Arabidopsis thaliana Protein HEAT STRESS TOLERANT DWD 1 (HTD1)

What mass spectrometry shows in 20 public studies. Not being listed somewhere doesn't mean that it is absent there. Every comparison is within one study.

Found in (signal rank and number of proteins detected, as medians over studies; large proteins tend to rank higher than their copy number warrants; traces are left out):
• embryo — no. 390 of 1900 (1 study)
• mature pollen — no. 990 of 3700 (1 study)
• root — no. 2100 of 4800 (3 studies, 1800 to 2700)
• seedling — no. 2600 of 5800 (7 studies, 780 to 3500)
• cell suspension culture — no. 2700 of 4800 (1 study)
• seed — no. 4000 of 7800 (1 study)
• whole plant — no. 4800 of 8500 (2 studies, 3600 to 5900)

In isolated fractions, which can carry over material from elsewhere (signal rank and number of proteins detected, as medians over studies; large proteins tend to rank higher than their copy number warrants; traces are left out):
• cell suspension culture, soluble fraction — no. 1200 of 6000 (1 study)

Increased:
• imbibed (48 h) vs after-ripened seeds, monosomal fraction, in seeds of Arabidopsis thaliana accession Cvi-0: 5.5-fold (n=3)
• carbon starvation vs control with carbon, in atg5 knockout, in Arabidopsis thaliana plants: quantified only in atg5 carbon starvation (n=4)

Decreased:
• nitrogen starvation vs control with nitrogen, in Arabidopsis thaliana Col-0 plants: 2.8-fold (n=4)
• nitrogen starvation vs control with nitrogen, in atg5 knockout, in Arabidopsis thaliana plants: 3.5-fold (n=4)
• nitrogen starvation vs control with nitrogen, in atg7 knockout, in Arabidopsis thaliana plants: 4.4-fold (n=4)
• nitrogen starvation vs control with nitrogen, in atg8 nine-gene mutant, in Arabidopsis thaliana plants: 2.4-fold (n=4)

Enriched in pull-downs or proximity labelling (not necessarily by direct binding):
• SPL-GFP anti-GFP pull-down vs input, in anti-GFP pull-downs from nuclear extracts of induced inflorescences of Arabidopsis thaliana pSPL:SPL-GFP pAP1:AP1-GR ap1 cal plants at 9 days after induction vs nuclear extracts of induced inflorescences of Arabidopsis thaliana pSPL:SPL-GFP pAP1:AP1-GR ap1 cal plants at 9 days after induction: 8.4-fold (n=4)
• YFP-RH3 pull-down vs untransformed control, Pst DC3000 (HopZ1a) inoculated, in anti-GFP pull-downs from leaves of adult Arabidopsis thaliana plants inoculated with Pseudomonas syringae pv. tomato DC3000 (HopZ1a): quantified only in RH3 HopZ1a (n=3)